== Clathrin heavy chain (Chc), Drosophila melanogaster [P29742] ==

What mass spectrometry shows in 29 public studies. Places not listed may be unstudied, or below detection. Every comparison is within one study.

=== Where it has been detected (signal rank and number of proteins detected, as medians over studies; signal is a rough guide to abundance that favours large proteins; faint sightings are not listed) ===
* S2R+ cells | rank 10 of 4200 (1 study)
* midgut | rank 14 of 1400 (3 studies, 12 to 170)
* trachea | rank 16 of 700 (1 study)
* head | rank 80 of 4600 (4 studies, 70 to 470)
* preblastoderm embryo extract | rank 70 of 2500 (1 study)
* S2 cells (Drosophila melanogaster with Cricket paralysis virus) | rank 64 of 1400 (1 study)
* S2 cells | rank 68 of 1400 (1 study)
* testis | rank 300 of 5700 (1 study)
* prepupa | rank 430 of 6900 (1 study)
* flight muscle | rank 250 of 2200 (1 study)
* male accessory gland | rank 220 of 1500 (1 study)
* female reproductive tract | rank 240 of 1700 (1 study)
* larva | rank 510 of 5100 (2 studies, 340 to 680)
* embryo | rank 360 of 1600 (1 study)
* whole body | rank 600 of 3100 (3 studies, 200 to 620)

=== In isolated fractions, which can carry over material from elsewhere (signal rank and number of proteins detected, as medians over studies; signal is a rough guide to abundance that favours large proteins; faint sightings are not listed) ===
* S2 cells, lipid droplets | rank 49 of 4100 (1 study)
* brain, mitochondria | rank 120 of 2000 (1 study)
* ovarian somatic cells, chromatin | rank 67 of 690 (1 study)
* Kc167 cells, nucleus | rank 270 of 3600 (1 study)
* L2-4 cells, cytoplasm | rank 280 of 3300 (1 study)
* L2-4 cells, membranes | rank 380 of 3900 (1 study)
* L2-4 cells, soluble nuclear extract | rank 420 of 3800 (1 study)
* embryo, nucleus | rank 550 of 3600 (1 study)
* L2-4 cells, chromatin | rank 560 of 3400 (1 study)
* embryo, nuclear matrix | rank 350 of 1300 (1 study)
* L2-4 cells, final pellet | rank 800 of 3300 (1 study)

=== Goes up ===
* P. entomophila infection (16 h) vs uninfected — dissected guts of adult female Drosophila melanogaster — 1.8× (n=5)

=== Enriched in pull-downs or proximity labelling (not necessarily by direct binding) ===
* MIM-Emerald pull-down vs yw control pull-down — anti-GFP pull-downs from salivary glands of third instar Drosophila melanogaster larvae — 4× (n=4)

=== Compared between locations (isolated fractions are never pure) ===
* jump muscle vs flight muscle — Drosophila melanogaster — 1.6× lower (n=2)

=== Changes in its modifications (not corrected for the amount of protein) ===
* K1035 SUMOylation (diGly remnant on lysine) (P29742): 6xHis-SUMO-TR pull-down vs wild-type control pull-down — ovaries of adult Drosophila melanogaster, Ni-affinity purified and K-GG enriched — quantified only in His-SUMO (n=3)